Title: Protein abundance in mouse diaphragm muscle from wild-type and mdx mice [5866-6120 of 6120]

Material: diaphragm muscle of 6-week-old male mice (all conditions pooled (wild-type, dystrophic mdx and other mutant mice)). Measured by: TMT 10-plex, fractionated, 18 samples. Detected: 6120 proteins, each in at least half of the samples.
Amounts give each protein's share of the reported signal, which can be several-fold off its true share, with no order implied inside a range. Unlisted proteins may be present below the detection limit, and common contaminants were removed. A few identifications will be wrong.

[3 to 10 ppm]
{"Gene name": "Abhd5", "Name": "1-acylglycerol-3-phosphate O-acyltransferase ABHD5"}
{"Gene name": "Accs", "Name": "1-aminocyclopropane-1-carboxylate synthase-like protein 1"}
{"Gene name": "Adamtsl4", "Name": "ADAMTS-like protein 4"}
{"Gene name": "Angptl7", "Name": "Angiopoietin-related protein 7"}
{"Gene name": "Ankrd40", "Name": "Ankyrin repeat domain-containing protein 40"}
{"Gene name": "Arhgap24", "Name": "Rho GTPase-activating protein 24"}
{"Gene name": "Atg14", "Name": "Beclin 1-associated autophagy-related key regulator"}
{"Gene name": "Atxn3", "Name": "Ataxin-3"}
{"Gene name": "Baz1a", "Name": "Bromodomain adjacent to zinc finger domain protein 1A"}
{"Gene name": "Bmpr1a", "Name": "Bone morphogenetic protein receptor type-1A"}
{"Gene name": "Bnip3l", "Name": "BCL2/adenovirus E1B 19 kDa protein-interacting protein 3-like"}
{"Gene name": "Casp12", "Name": "Caspase-12"}
{"Gene name": "Ccdc80", "Name": "Coiled-coil domain-containing protein 80"}
{"Gene name": "Ccm2", "Name": "Cerebral cavernous malformations protein 2 homolog"}
{"Gene name": "Cdkn2c", "Name": "Cyclin-dependent kinase 4 inhibitor C"}
{"Gene name": "Ceacam1", "Name": "Cell adhesion molecule CEACAM1"}
{"Gene name": "Cep350", "Name": "Centrosome-associated protein 350"}
{"Gene name": "Cep41", "Name": "Centrosomal protein of 41 kDa"}
{"Gene name": "Chgb", "Name": "Secretogranin-1"}
{"Gene name": "Cyth2", "Name": "Cytohesin-2"}
{"Gene name": "Dennd5a", "Name": "DENN domain-containing protein 5A"}
{"Gene name": "Dicer1", "Name": "Endoribonuclease Dicer"}
{"Gene name": "Dnaaf10", "Name": "Dynein axonemal assembly factor 10"}
{"Gene name": "Dock10", "Name": "Dedicator of cytokinesis protein 10"}
{"Gene name": "Dok7", "Name": "Protein Dok-7"}
{"Gene name": "Dop1a", "Name": "Protein DOP1A"}
{"Gene name": "Dph2", "Name": "2-(3-amino-3-carboxypropyl)histidine synthase subunit 2"}
{"Gene name": "Ercc3", "Name": "General transcription and DNA repair factor IIH helicase/translocase subunit XPB"}
{"Gene name": "Ess2", "Name": "Splicing factor ESS-2 homolog"}
{"Gene name": "Evc", "Name": "EvC complex member EVC"}
{"Gene name": "Fas", "Name": "Tumor necrosis factor receptor superfamily member 6"}
{"Gene name": "Gpn1", "Name": "GPN-loop GTPase 1"}
{"Gene name": "Igsf10", "Name": "Immunoglobulin superfamily member 10"}
{"Gene name": "Ints7", "Name": "Integrator complex subunit 7"}
{"Gene name": "Itfg2", "Name": "KICSTOR complex protein ITFG2"}
{"Gene name": "Itgal", "Name": "Integrin alpha-L"}
{"Gene name": "Kank4", "Name": "KN motif and ankyrin repeat domain-containing protein 4"}
{"Gene name": "Klhl21", "Name": "Kelch-like protein 21"}
{"Gene name": "Lcn2", "Name": "Neutrophil gelatinase-associated lipocalin"}
{"Gene name": "Loxl1", "Name": "Lysyl oxidase homolog 1"}
{"Gene name": "Lpar1", "Name": "Lysophosphatidic acid receptor 1"}
{"Gene name": "Lrch4", "Name": "Leucine-rich repeat and calponin homology domain-containing protein 4"}
{"Gene name": "Ltbp3", "Name": "Latent-transforming growth factor beta-binding protein 3"}
{"Gene name": "Lzts2", "Name": "Leucine zipper putative tumor suppressor 2"}
{"Gene name": "Mcrs1", "Name": "Microspherule protein 1"}
{"Gene name": "Med22", "Name": "Mediator of RNA polymerase II transcription subunit 22"}
{"Gene name": "Mon1b", "Name": "Vacuolar fusion protein MON1 homolog B"}
{"Gene name": "Mthfd2", "Name": "Bifunctional methylenetetrahydrofolate dehydrogenase/cyclohydrolase, mitochondrial"}
{"Gene name": "Mtmr2", "Name": "Phosphatidylinositol-3,5-bisphosphate 3-phosphatase MTMR2"}
{"Gene name": "Mtrr", "Name": "Methionine synthase reductase"}
{"Gene name": "Myzap", "Name": "Myocardial zonula adherens protein"}
{"Gene name": "Nbr1", "Name": "Next to BRCA1 gene 1 protein"}
{"Gene name": "Ncoa1", "Name": "Nuclear receptor coactivator 1"}
{"Gene name": "Nol12", "Name": "Nucleolar protein 12"}
{"Gene name": "Nom1", "Name": "Nucleolar MIF4G domain-containing protein 1"}
{"Gene name": "Pcsk1n", "Name": "ProSAAS"}
{"Gene name": "Pcyox1l", "Name": "Prenylcysteine oxidase 1-like"}
{"Gene name": "Pde3a", "Name": "cGMP-inhibited 3',5'-cyclic phosphodiesterase 3A"}
{"Gene name": "Pex13", "Name": "Peroxisomal membrane protein PEX13"}
{"Gene name": "Piezo1", "Name": "Piezo-type mechanosensitive ion channel component 1"}
{"Gene name": "Pld1", "Name": "Phospholipase D1"}
{"Gene name": "Plekhh3", "Name": "Pleckstrin homology domain-containing family H member 3"}
{"Gene name": "Polr1f", "Name": "DNA-directed RNA polymerase I subunit RPA43"}
{"Gene name": "Ppp3cc", "Name": "Serine/threonine-protein phosphatase 2B catalytic subunit gamma isoform"}
{"Gene name": "Ppwd1", "Name": "Peptidylprolyl isomerase domain and WD repeat-containing protein 1"}
{"Gene name": "Proz", "Name": "Vitamin K-dependent protein Z"}
{"Gene name": "Psen1", "Name": "Presenilin-1"}
{"Gene name": "Pten", "Name": "Phosphatidylinositol 3,4,5-trisphosphate 3-phosphatase and dual-specificity protein phosphatase PTEN"}
{"Gene name": "Pts", "Name": "6-pyruvoyl tetrahydrobiopterin synthase"}
{"Gene name": "Q922M7", "Name": "Ashwin"}
{"Gene name": "Rab2b", "Name": "Ras-related protein Rab-2B"}
{"Gene name": "Rabl3", "Name": "Rab-like protein 3"}
{"Gene name": "Rap2c", "Name": "Ras-related protein Rap-2c"}
{"Gene name": "Rbm33", "Name": "RNA-binding protein 33"}
{"Gene name": "Rbms2", "Name": "RNA-binding motif, single-stranded-interacting protein 2"}
{"Gene name": "Rictor", "Name": "Rapamycin-insensitive companion of mTOR"}
{"Gene name": "Rnasel", "Name": "2-5A-dependent ribonuclease"}
{"Gene name": "Scnm1", "Name": "Sodium channel modifier 1"}
{"Gene name": "Senp7", "Name": "Sentrin-specific protease 7"}
{"Gene name": "Snrnp35", "Name": "U11/U12 small nuclear ribonucleoprotein 35 kDa protein"}
{"Gene name": "Soat1", "Name": "Sterol O-acyltransferase 1"}
{"Gene name": "Spata2", "Name": "Spermatogenesis-associated protein 2"}
{"Gene name": "Suds3", "Name": "Sin3 histone deacetylase corepressor complex component SDS3"}
{"Gene name": "Tada3", "Name": "Transcriptional adapter 3"}
{"Gene name": "Tdp2", "Name": "Tyrosyl-DNA phosphodiesterase 2"}
{"Gene name": "Tdrp", "Name": "Testis development-related protein"}
{"Gene name": "Tmem192", "Name": "Transmembrane protein 192"}
{"Gene name": "Tnrc6c", "Name": "Trinucleotide repeat-containing gene 6C protein"}
{"Gene name": "Trim33", "Name": "E3 ubiquitin-protein ligase TRIM33"}
{"Gene name": "Trip4", "Name": "Activating signal cointegrator 1"}
{"Gene name": "Tspan7", "Name": "Tetraspanin-7"}
{"Gene name": "Txlng", "Name": "Gamma-taxilin"}
{"Gene name": "Upp1", "Name": "Uridine phosphorylase 1"}
{"Gene name": "Utp6", "Name": "U3 small nucleolar RNA-associated protein 6 homolog"}
{"Gene name": "Wdr7", "Name": "WD repeat-containing protein 7"}
{"Gene name": "Wdr70", "Name": "WD repeat-containing protein 70"}
{"Gene name": "Wfdc1", "Name": "WAP four-disulfide core domain protein 1"}
{"Gene name": "Znf326", "Name": "DBIRD complex subunit ZNF326"}
{"Gene name": "Znf592", "Name": "Zinc finger protein 592"}
{"Gene name": "Znf593", "Name": "Zinc finger protein 593"}
{"Gene name": "Znrf2", "Name": "E3 ubiquitin-protein ligase ZNRF2"}

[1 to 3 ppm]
{"Gene": "Aatf", "Description": "Protein AATF"}
{"Gene": "Abca5", "Description": "Cholesterol transporter ABCA5"}
{"Gene": "Abhd4", "Description": "(Lyso)-N-acylphosphatidylethanolamine lipase"}
{"Gene": "Abhd6", "Description": "Monoacylglycerol lipase ABHD6"}
{"Gene": "Adgrg3", "Description": "Adhesion G protein-coupled receptor G3"}
{"Gene": "Adipor1", "Description": "Adiponectin receptor protein 1"}
{"Gene": "Akt3", "Description": "RAC-gamma serine/threonine-protein kinase"}
{"Gene": "Ankh", "Description": "Mineralization regulator ANKH"}
{"Gene": "Arhgap15", "Description": "Rho GTPase-activating protein 15"}
{"Gene": "Atat1", "Description": "Alpha-tubulin N-acetyltransferase 1"}
{"Gene": "Atf7", "Description": "Cyclic AMP-dependent transcription factor ATF-7"}
{"Gene": "Atg13", "Description": "Autophagy-related protein 13"}
{"Gene": "Bin3", "Description": "Bridging integrator 3"}
{"Gene": "Brd2", "Description": "Bromodomain-containing protein 2"}
{"Gene": "Ccdc117", "Description": "Coiled-coil domain-containing protein 117"}
{"Gene": "Ccdc97", "Description": "Coiled-coil domain-containing protein 97"}
{"Gene": "Cd1d1/Cd1d2", "Description": "Antigen-presenting glycoprotein CD1d1"}
{"Gene": "Cd248", "Description": "Endosialin"}
{"Gene": "Cdk4", "Description": "Cyclin-dependent kinase 4"}
{"Gene": "Chlsn", "Description": "Cholesin"}
{"Gene": "Chrna1", "Description": "Acetylcholine receptor subunit alpha"}
{"Gene": "Cit", "Description": "Citron Rho-interacting kinase"}
{"Gene": "Cpa3", "Description": "Mast cell carboxypeptidase A"}
{"Gene": "Cplx2", "Description": "Complexin-2"}
{"Gene": "Cpxm1", "Description": "Probable carboxypeptidase X1"}
{"Gene": "Cul9", "Description": "Cullin-9"}
{"Gene": "Cyb5d2", "Description": "Neuferricin"}
{"Gene": "Cyb5r4", "Description": "Cytochrome b5 reductase 4"}
{"Gene": "Cyfip2", "Description": "Cytoplasmic FMR1-interacting protein 2"}
{"Gene": "Cys1", "Description": "Cystin-1"}
{"Gene": "Cyth3", "Description": "Cytohesin-3"}
{"Gene": "Ddx28", "Description": "Probable ATP-dependent RNA helicase DDX28"}
{"Gene": "Dnajc17", "Description": "DnaJ homolog subfamily C member 17"}
{"Gene": "Ecd", "Description": "Protein ecdysoneless homolog"}
{"Gene": "Epha3/Epha5/Epha4", "Description": "Ephrin type-A receptor 3"}
{"Gene": "Ephb1/Ephb3", "Description": "Ephrin type-B receptor 1"}
{"Gene": "Eral1", "Description": "GTPase Era, mitochondrial"}
{"Gene": "Ercc2", "Description": "General transcription and DNA repair factor IIH helicase subunit XPD"}
{"Gene": "Esrra/Esrrb", "Description": "Steroid hormone receptor ERR1"}
{"Gene": "Fcgr1", "Description": "High affinity immunoglobulin gamma Fc receptor I"}
{"Gene": "Gorasp1", "Description": "Golgi reassembly-stacking protein 1"}
{"Gene": "Hacl1", "Description": "2-hydroxyacyl-CoA lyase 1"}
{"Gene": "Heatr5b", "Description": "HEAT repeat-containing protein 5B"}
{"Gene": "Hsd17b7", "Description": "3-keto-steroid reductase/17-beta-hydroxysteroid dehydrogenase 7"}
{"Gene": "Igdcc4", "Description": "Immunoglobulin superfamily DCC subclass member 4"}
{"Gene": "Igf1r", "Description": "Insulin-like growth factor 1 receptor"}
{"Gene": "Ighg/Ighg2a", "Description": "Ig gamma-2A chain C region, A allele"}
{"Gene": "Ilrun", "Description": "Protein ILRUN"}
{"Gene": "Impdh1", "Description": "Inosine-5'-monophosphate dehydrogenase 1"}
{"Gene": "Ing5/Ing4", "Description": "Inhibitor of growth protein 5"}
{"Gene": "Inip", "Description": "SOSS complex subunit C"}
{"Gene": "Inpp5f", "Description": "Phosphatidylinositide phosphatase SAC2"}
{"Gene": "Irak4", "Description": "Interleukin-1 receptor-associated kinase 4"}
{"Gene": "Isoc2b", "Description": "Isochorismatase domain-containing protein 2B"}
{"Gene": "Jade3", "Description": "Protein Jade-3"}
{"Gene": "Kif26a", "Description": "Kinesin-like protein KIF26A"}
{"Gene": "Kxd1", "Description": "KxDL motif-containing protein 1"}
{"Gene": "Larp6", "Description": "La-related protein 6"}
{"Gene": "Lnx2", "Description": "Ligand of Numb protein X 2"}
{"Gene": "Loxl3", "Description": "Lysyl oxidase homolog 3"}
{"Gene": "Madd", "Description": "MAP kinase-activating death domain protein"}
{"Gene": "Mtcl1", "Description": "Microtubule cross-linking factor 1"}
{"Gene": "Ncdn", "Description": "Neurochondrin"}
{"Gene": "Ncoa3", "Description": "Nuclear receptor coactivator 3"}
{"Gene": "Nfx1", "Description": "Transcriptional repressor NF-X1"}
{"Gene": "Nnmt", "Description": "Nicotinamide N-methyltransferase"}
{"Gene": "Nol10", "Description": "Nucleolar protein 10"}
{"Gene": "Nosip", "Description": "Nitric oxide synthase-interacting protein"}
{"Gene": "Ocrl", "Description": "Inositol polyphosphate 5-phosphatase OCRL"}
{"Gene": "Olfml3", "Description": "Olfactomedin-like protein 3"}
{"Gene": "Pan3", "Description": "PAN2-PAN3 deadenylation complex subunit Pan3"}
{"Gene": "Pcid2", "Description": "PCI domain-containing protein 2"}
{"Gene": "Pde1b", "Description": "Dual specificity calcium/calmodulin-dependent 3',5'-cyclic nucleotide phosphodiesterase 1B"}
{"Gene": "Pgpep1", "Description": "Pyroglutamyl-peptidase 1"}
{"Gene": "Pold4", "Description": "DNA polymerase delta subunit 4"}
{"Gene": "Polg2", "Description": "DNA polymerase subunit gamma-2"}
{"Gene": "Polr3b", "Description": "DNA-directed RNA polymerase III subunit RPC2"}
{"Gene": "Polr3c", "Description": "DNA-directed RNA polymerase III subunit RPC3"}
{"Gene": "Pomgnt1", "Description": "Protein O-linked-mannose beta-1,2-N-acetylglucosaminyltransferase 1"}
{"Gene": "Ppp1r13b", "Description": "Apoptosis-stimulating of p53 protein 1"}
{"Gene": "Ppp1r13l", "Description": "RelA-associated inhibitor"}
{"Gene": "Prkci/Prkcz", "Description": "Protein kinase C iota type"}
{"Gene": "Prrc2b", "Description": "Protein PRRC2B"}
{"Gene": "Psd3", "Description": "PH and SEC7 domain-containing protein 3"}
{"Gene": "Rab40c/Rab40b", "Description": "Ras-related protein Rab-40C"}
{"Gene": "Rbm34", "Description": "RNA-binding protein 34"}
{"Gene": "Rbmx2", "Description": "RNA-binding motif protein, X-linked 2"}
{"Gene": "Reck", "Description": "Reversion-inducing cysteine-rich protein with Kazal motifs"}
{"Gene": "Rfc1", "Description": "Replication factor C subunit 1"}
{"Gene": "Rnf146", "Description": "E3 ubiquitin-protein ligase RNF146"}
{"Gene": "rp9", "Description": "Retinitis pigmentosa 9 protein homolog"}
{"Gene": "Rpap1", "Description": "RNA polymerase II-associated protein 1"}
{"Gene": "Sbf2", "Description": "Myotubularin-related protein 13"}
{"Gene": "Scaf1", "Description": "Splicing factor, arginine/serine-rich 19"}
{"Gene": "Senp3", "Description": "Sentrin-specific protease 3"}
{"Gene": "Six4", "Description": "Homeobox protein SIX4"}
{"Gene": "Slc39a1", "Description": "Zinc transporter ZIP1"}
{"Gene": "Snx14", "Description": "Sorting nexin-14"}
{"Gene": "Spn", "Description": "Leukosialin"}
{"Gene": "St7", "Description": "Suppressor of tumorigenicity 7 protein"}
{"Gene": "Stk4", "Description": "Serine/threonine-protein kinase 4"}
{"Gene": "Syf2", "Description": "Pre-mRNA-splicing factor SYF2"}
{"Gene": "Tcaf2", "Description": "TRPM8 channel-associated factor 2"}
{"Gene": "Tcf4", "Description": "Transcription factor 4"}
{"Gene": "Tek", "Description": "Angiopoietin-1 receptor"}
{"Gene": "Terf2", "Description": "Telomeric repeat-binding factor 2"}
{"Gene": "Timm17a", "Description": "Mitochondrial import inner membrane translocase subunit Tim17-A"}
{"Gene": "Tp53bp2", "Description": "Apoptosis-stimulating of p53 protein 2"}
{"Gene": "Trim35", "Description": "E3 ubiquitin-protein ligase TRIM35"}
{"Gene": "Tsen54", "Description": "tRNA-splicing endonuclease subunit Sen54"}
{"Gene": "Ttc28", "Description": "Tetratricopeptide repeat protein 28"}
{"Gene": "Ttc33", "Description": "Tetratricopeptide repeat protein 33"}
{"Gene": "Tuba1c", "Description": "Tubulin alpha-1C chain"}
{"Gene": "Tut4", "Description": "Terminal uridylyltransferase 4"}
{"Gene": "Ubtd2", "Description": "Ubiquitin domain-containing protein 2"}
{"Gene": "Uimc1", "Description": "BRCA1-A complex subunit RAP80"}
{"Gene": "Usp20", "Description": "Ubiquitin carboxyl-terminal hydrolase 20"}
{"Gene": "Usp54", "Description": "Ubiquitin carboxyl-terminal hydrolase 54"}
{"Gene": "Utp20", "Description": "Small subunit processome component 20 homolog"}
{"Gene": "Was", "Description": "Actin nucleation-promoting factor WAS"}
{"Gene": "Wdfy3", "Description": "WD repeat and FYVE domain-containing protein 3"}
{"Gene": "Wdr81", "Description": "WD repeat-containing protein 81"}
{"Gene": "Zfand2b", "Description": "AN1-type zinc finger protein 2B"}
{"Gene": "Znf106", "Description": "Zinc finger protein 106"}

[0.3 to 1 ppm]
{"Gene": "Atg2b", "Protein name": "Autophagy-related protein 2 homolog B"}
{"Gene": "Baz2a", "Protein name": "Bromodomain adjacent to zinc finger domain protein 2A"}
{"Gene": "Ccdc28b", "Protein name": "Coiled-coil domain-containing protein 28B"}
{"Gene": "Cks1b/Cks2", "Protein name": "Cyclin-dependent kinases regulatory subunit 1"}
{"Gene": "Cntfr", "Protein name": "Ciliary neurotrophic factor receptor subunit alpha"}
{"Gene": "Ddx52", "Protein name": "Probable ATP-dependent RNA helicase DDX52"}
{"Gene": "Dmac2", "Protein name": "Distal membrane-arm assembly complex protein 2"}
{"Gene": "Ep300", "Protein name": "Histone acetyltransferase p300"}
{"Gene": "Esf1", "Protein name": "ESF1 homolog"}
{"Gene": "Eva1b", "Protein name": "Protein eva-1 homolog B"}
{"Gene": "Exd2", "Protein name": "Exonuclease 3'-5' domain-containing protein 2"}
{"Gene": "Gnl3l", "Protein name": "Guanine nucleotide-binding protein-like 3-like protein"}
{"Gene": "Hgh1", "Protein name": "Protein HGH1 homolog"}
{"Gene": "Ints1", "Protein name": "Integrator complex subunit 1"}
{"Gene": "Katna1", "Protein name": "Katanin p60 ATPase-containing subunit A1"}
{"Gene": "L1cam", "Protein name": "Neural cell adhesion molecule L1"}
{"Gene": "Megf6", "Protein name": "Multiple epidermal growth factor-like domains protein 6"}
{"Gene": "Miga2", "Protein name": "Mitoguardin 2"}
{"Gene": "Pid1", "Protein name": "PTB-containing, cubilin and LRP1-interacting protein"}
{"Gene": "Rnf167", "Protein name": "E3 ubiquitin-protein ligase RNF167"}
{"Gene": "Setd1a", "Protein name": "Histone-lysine N-methyltransferase SETD1A"}
{"Gene": "Sulf2", "Protein name": "Extracellular sulfatase Sulf-2"}
{"Gene": "Tbc1d2", "Protein name": "TBC1 domain family member 2A"}
{"Gene": "Trpm7", "Protein name": "Transient receptor potential cation channel subfamily M member 7"}
{"Gene": "Ttyh2", "Protein name": "Protein tweety homolog 2"}
{"Gene": "Xpnpep2", "Protein name": "Xaa-Pro aminopeptidase 2"}
{"Gene": "Znf703", "Protein name": "Zinc finger protein 703"}

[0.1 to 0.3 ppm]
{"Id": "Cyth4", "Description": "Cytohesin-4"}
{"Id": "Q80WR5", "Description": "UPF0688 protein C1orf174 homolog"}
{"Id": "R3hdm4", "Description": "R3H domain-containing protein 4"}